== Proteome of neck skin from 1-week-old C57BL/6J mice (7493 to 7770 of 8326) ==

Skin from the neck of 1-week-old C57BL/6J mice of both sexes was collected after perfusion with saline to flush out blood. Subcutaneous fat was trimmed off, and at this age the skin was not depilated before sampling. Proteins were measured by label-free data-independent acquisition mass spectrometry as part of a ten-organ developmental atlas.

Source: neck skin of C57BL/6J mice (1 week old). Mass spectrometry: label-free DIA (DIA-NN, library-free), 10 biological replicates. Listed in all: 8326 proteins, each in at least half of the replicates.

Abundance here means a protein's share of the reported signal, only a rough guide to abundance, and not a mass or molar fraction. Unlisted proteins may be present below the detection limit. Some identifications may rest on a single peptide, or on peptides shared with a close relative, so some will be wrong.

rank	symbol	accession	share (ppm)
7493	Pde4d	Q01063	2.9
7494	Fbxo21	Q8VDH1	2.9
7495	Cyp1a1	P00184	2.9
7496	Usp38	Q8BW70	2.9
7497	Extl2	Q9ES89	2.9
7498	Loxl2	P58022	2.9
7499	Rin3	P59729	2.9
7500	Nek6	Q9ES70	2.9
7501	Cnnm4	Q69ZF7	2.9
7502	Prag1	Q571I4	2.9
7503	Cd14	P10810	2.9
7504	Nbeal1	E9PYP2	2.9
7505	Neu3	Q9JMH7	2.9
7506	Rfx3	P48381	2.9
7507	Atp11b	Q6DFW5	2.9
7508	C8g	Q8VCG4	2.8
7509	Trim54	Q9ERP3	2.8
7510	Suds3	Q8BR65	2.8
7511	Fat4	Q2PZL6	2.8
7512	Ltf	P08071	2.8
7513	Cpn2	Q9DBB9	2.8
7514	Orc1	Q9Z1N2	2.8
7515	Ralgps1	A2AR50	2.8
7516	Nsun5	Q8K4F6	2.8
7517	Rapgef6	Q5NCJ1	2.8
7518	Pigq	Q9QYT7	2.8
7519	Mrpl57	Q9CQF8	2.8
7520	Cln3	Q61124	2.8
7521	R3hdm1	E9Q9Q2	2.8
7522	Nsd1	O88491	2.8
7523	Ccnl2	Q9JJA7	2.8
7524	Lipm	Q8K2A6	2.8
7525	Katnb1	Q8BG40	2.8
7526	Fam120b	Q6RI63	2.8
7527	Cep250	Q60952	2.8
7528	Slc9a8	Q8R4D1	2.8
7529	Kmt2b	O08550	2.8
7530	Ttc21b	Q0HA38	2.8
7531	B4gat1	Q8BWP8	2.8
7532	Grhl2	Q8K5C0	2.8
7533	Unk	Q8BL48	2.8
7534	Maz	P56671	2.8
7535	Ap5b1	Q3TAP4	2.8
7536	Prss53	Q571E5	2.8
7537	Atm	Q62388	2.8
7538	Cep192	E9Q4Y4	2.8
7539	Rassf7	Q9DD19	2.8
7540	Paqr4	Q9JJE4	2.8
7541	Actr5	Q80US4	2.8
7542	Arhgap45	Q3TBD2	2.8
7543	Ntn1	O09118	2.8
7544	Bst1	Q64277	2.8
7545	Pdk4	O70571	2.8
7546	Vps13d	B1ART2	2.7
7547	Kbtbd11	Q8BNW9	2.7
7548	Rbm34	Q8C5L7	2.7
7549	Dusp12	Q9D0T2	2.7
7550	Igf2bp1	O88477	2.7
7551	Casp9	Q8C3Q9	2.7
7552	Parp14	Q2EMV9	2.7
7553	Pmm1	O35621	2.7
7554	Prcc	Q9EQC8	2.7
7555	Prrx1	P63013	2.7
7556	Tacc3	Q9JJ11	2.7
7557	Neil3	Q8K203	2.7
7558	Trim24	Q64127	2.7
7559	Ift20	Q61025	2.7
7560	Hps5	P59438	2.7
7561	Kdm5b	Q80Y84	2.7
7562	Rnf141	Q99MB7	2.7
7563	Rapgef2	Q8CHG7	2.7
7564	Ing3	Q8VEK6	2.7
7565	Haus7	Q8BKT8	2.7
7566	Gpn1	Q8VCE2	2.7
7567	Phka2	Q8BWJ3	2.7
7568	Inpp4a	Q9EPW0	2.7
7569	Fam135a	Q6NS59	2.7
7570	B1ARW8	B1ARW8	2.7
7571	Gca	Q8VC88	2.7
7572	Mapk7	Q9WVS8	2.7
7573	Adap1	E9PY16	2.7
7574	Polr3a	B2RXC6	2.7
7575	Cpxm2	Q9D2L5	2.7
7576	Mthfr	Q9WU20	2.7
7577	Sufu	Q9Z0P7	2.7
7578	Mafb	P54841	2.7
7579	Cd48	P18181	2.6
7580	Dpy19l3	Q71B07	2.6
7581	Naaladl2	A0A0N4SUJ3	2.6
7582	B3glct	Q8BHT6	2.6
7583	Syt7	Q9R0N7	2.6
7584	Tspan15	F7BWT7	2.6
7585	Ighv4-1	A0A075B5R5	2.6
7586	Gm94	Q3V2D2	2.6
7587	Brms1	Q99N20	2.6
7588	Dhrs7c	Q8CHS7	2.6
7589	R3hcc1	Q8BSI6	2.6
7590	Zbtb33	Q8BN78	2.6
7591	Zmym3	Q9JLM4	2.6
7592	Secisbp2l	Q6A098	2.6
7593	Sec14l1	A8Y5H7	2.6
7594	Fam168a	Q8BGZ2	2.6
7595	Usp32	F8VPZ3	2.6
7596	Cep350	E9Q309	2.6
7597	Fhip2b	Q80YR2	2.6
7598	Smad5	P97454	2.6
7599	Q9D9H8	Q9D9H8	2.6
7600	Tomm40l	Q9CZR3	2.6
7601	Jph1	Q9ET80	2.6
7602	Runx3	Q64131	2.6
7603	Nfatc2ip	O09130	2.6
7604	Pcbp3	P57722	2.6
7605	Xylt2	Q9EPL0	2.6
7606	Gm5678	A0A1B0GRG8	2.6
7607	Slc25a32	Q8BMG8	2.6
7608	Pm20d2	A3KG59	2.6
7609	Nt5dc3	Q3UHB1	2.6
7610	Jarid2	Q62315	2.6
7611	Rptn	P97347	2.6
7612	Fastkd2	Q922E6	2.6
7613	Add2	Q9QYB8	2.6
7614	Ero1b	Q8R2E9	2.6
7615	Slc25a42	Q8R0Y8	2.6
7616	Heg1	E9Q7X6	2.6
7617	Amd2/Amd1	D3Z6H8	2.6
7618	Aff4	Q9ESC8	2.5
7619	Ndfip2	Q91ZP6	2.5
7620	Shpk	Q9D5J6	2.5
7621	Cblb	Q3TTA7	2.5
7622	Exd2	Q8VEG4	2.5
7623	Fchsd2	Q3USJ8	2.5
7624	Cep131	Q62036	2.5
7625	Sbno2	Q7TNB8	2.5
7626	Prdm2	A2A7B5	2.5
7627	Id1	P20067	2.5
7628	Tmem177	Q8BPE4	2.5
7629	Rps6kc1	Q8BLK9	2.5
7630	Gsdme	Q9Z2D3	2.5
7631	Tanc2	A2A690	2.5
7632	Crppa	Q5RJG7	2.5
7633	Utp23	Q9CX11	2.5
7634	Sik2	Q8CFH6	2.5
7635	Tep1	P97499	2.5
7636	Cdc37l1	Q9CZP7	2.5
7637	Tmem181a	A0A338P7C9	2.5
7638	Mid1ip1	Q9CQ20	2.5
7639	Extl3	Q9WVL6	2.5
7640	Unc13d	B2RUP2	2.5
7641	Jam2	Q9JI59	2.5
7642	Enpp2	Q9R1E6	2.5
7643	Sdr42e1	Q9D665	2.5
7644	Rad54l2	Q99NG0	2.5
7645	Cacna1d	Q99246	2.5
7646	Narf	Q9CYQ7	2.5
7647	Hpgd	Q8VCC1	2.5
7648	Gstm6	O35660	2.5
7649	Plekha2	Q9ERS5	2.5
7650	Plscr1	Q9JJ00	2.5
7651	Prol1	E9PYQ4	2.5
7652	Slc66a2	Q80XM9	2.4
7653	Wnt11	P48615	2.4
7654	Rac3	P60764	2.4
7655	Notch3	Q61982	2.4
7656	Bnip3	O55003	2.4
7657	Tenm2	Q9WTS5	2.4
7658	Agap1	Q8BXK8	2.4
7659	Rtn4rl2	Q7M6Z0	2.4
7660	Glrx2	Q923X4	2.4
7661	Cwf19l2	Q8BG79	2.4
7662	Hif1an	Q8BLR9	2.4
7663	Aadacl2fm1	Q8BUY2	2.4
7664	Ccnd3	P30282	2.4
7665	Zdhhc6	Q9CPV7	2.4
7666	Pick1	Q62083	2.4
7667	Nusap1	Q9ERH4	2.4
7668	Tdrd7	Q8K1H1	2.4
7669	Samd9l	Q69Z37	2.4
7670	Edrf1	Q6GQV7	2.4
7671	Tnfaip1	O70479	2.4
7672	Pfkfb1	P70266	2.4
7673	Dipk1a	Q9D6I7	2.4
7674	Gls2	Q571F8	2.4
7675	Bach1	P97302	2.4
7676	Eef2kmt	Q3UZW7	2.4
7677	Tas2r123	P59528	2.4
7678	Mad2l1bp	Q9DCX1	2.4
7679	Q9CWU4	Q9CWU4	2.4
7680	Krt6b	Q9Z331	2.4
7681	Irak3	Q8K4B2	2.4
7682	Speg	Q62407	2.4
7683	Pex6	Q99LC9	2.4
7684	Usp2	O88623	2.4
7685	Mtg1	Q8R2R6	2.4
7686	Mcts2	Q9CQ21	2.4
7687	Mgrn1	Q9D074	2.4
7688	Cisd3	B1AR13	2.3
7689	Slc30a9	Q5IRJ6	2.3
7690	Slc22a4	Q9Z306	2.3
7691	Scap	Q6GQT6	2.3
7692	Als2	Q920R0	2.3
7693	Fam76a	Q922G2	2.3
7694	Ankrd27	Q3UMR0	2.3
7695	Rhbdf2	Q80WQ6	2.3
7696	Cnot4	Q8BT14	2.3
7697	Ulk1	O70405	2.3
7698	Dcaf6	Q9DC22	2.3
7699	Lmbrd2	Q8C561	2.3
7700	Fra10ac1	Q8BP78	2.3
7701	Fads2b	Q0VAX3	2.3
7702	Gfod1	Q3UHD2	2.3
7703	Ghdc	Q99J23	2.3
7704	Rit1	P70426	2.3
7705	Ttll11	A4Q9F4	2.3
7706	Itgb1bp2	Q9R000	2.3
7707	Thnsl1	Q8BH55	2.3
7708	Ift81	O35594	2.3
7709	Spag1	Q80ZX8	2.3
7710	Atp13a3	Q5XF89	2.3
7711	Tsen54	Q8C2A2	2.3
7712	Kcnab2	P62482	2.3
7713	Fanci	Q8K368	2.3
7714	Trmu	Q9DAT5	2.3
7715	Ccnd1	P25322	2.3
7716	Ifit1	Q64282	2.3
7717	Cyp2b23	E9Q593	2.3
7718	Strada	Q3UUJ4	2.3
7719	Rc3h1	Q4VGL6	2.3
7720	Tut1	Q8R3F9	2.3
7721	Sema3f	O88632	2.3
7722	Tasor	Q69ZR9	2.3
7723	Atg13	Q91YI1	2.3
7724	Arap2	Q8BZ05	2.3
7725	Zfx	P17012	2.2
7726	Pld2	P97813	2.2
7727	Trim14	Q8BVW3	2.2
7728	Mboat1	Q8BH98	2.2
7729	Cd3g	P11942	2.2
7730	Nudt12	Q9DCN1	2.2
7731	Hps3	Q91VB4	2.2
7732	Rabepk	Q8VCH5	2.2
7733	Zyg11b	Q3UFS0	2.2
7734	Tbx15	O70306	2.2
7735	Dmxl2	Q8BPN8	2.2
7736	Panx1	Q9JIP4	2.2
7737	Mthfsd	Q3URQ7	2.2
7738	Hmces	Q8R1M0	2.2
7739	Ccn2	P29268	2.2
7740	P18528	P18528	2.2
7741	Tinf2	Q9QXG9	2.2
7742	Ctsg	P28293	2.2
7743	Cradd	O88843	2.2
7744	Pla2g10	Q9QXX3	2.2
7745	Pld1	Q9Z280	2.2
7746	Bfar	Q8R079	2.2
7747	Fv1	P70213	2.2
7748	Zfp871	G5E905	2.2
7749	Kdr	P35918	2.2
7750	Osbpl10	S4R1M9	2.2
7751	Rasal2	E9PW37	2.2
7752	Abhd15	Q5F2F2	2.2
7753	Zswim4	Q8C7B8	2.2
7754	Smn1	P97801	2.2
7755	Dennd5b	A2RSQ0	2.2
7756	Atg4a	Q8C9S8	2.2
7757	Taf1	Q80UV9	2.2
7758	Nsmce3	Q9CPR8	2.2
7759	Rgl2	Q61193	2.2
7760	Gm5938	A2AEN9	2.2
7761	Ngfr	Q9Z0W1	2.2
7762	Erg	P81270	2.2
7763	Zfyve9	A2A8R0	2.1
7764	Dalrd3	Q6PJN8	2.1
7765	Smoc2	Q8CD91	2.1
7766	Chek1	O35280	2.1
7767	Mphosph8	Q3TYA6	2.1
7768	Lix1l	Q8BQ89	2.1
7769	Hycc2	Q8C729	2.1
7770	Plcl1	Q3USB7	2.1